== Small ribosomal subunit protein uS19 (RPS15) in Gallus gallus ==

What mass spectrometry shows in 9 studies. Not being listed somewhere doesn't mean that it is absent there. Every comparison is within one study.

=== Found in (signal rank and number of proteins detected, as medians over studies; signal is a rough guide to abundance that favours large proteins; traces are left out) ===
- midbrain [rank 210 of 5800 (1 study)]
- DT40 cells [rank 260 of 5100 (2 studies, 180 to 340)]
- skeletal muscle [rank 210 of 1000 (1 study)]
- liver [rank 640 of 3300 (2 studies, 490 to 780)]
- egg tooth [rank 590 of 1400 (1 study)]
- upper beak epithelium [rank 610 of 1500 (1 study)]
- bursa of Fabricius (Gallus gallus with Reticuloendotheliosis virus) [rank 1300 of 5600 (1 study)]
- brain [rank 1400 of 6300 (1 study)]
- DF-1 cells (Gallus gallus with Infectious bursal disease virus) [rank 1200 of 2900 (1 study)]
- DF-1 cells [rank 1500 of 2800 (1 study)]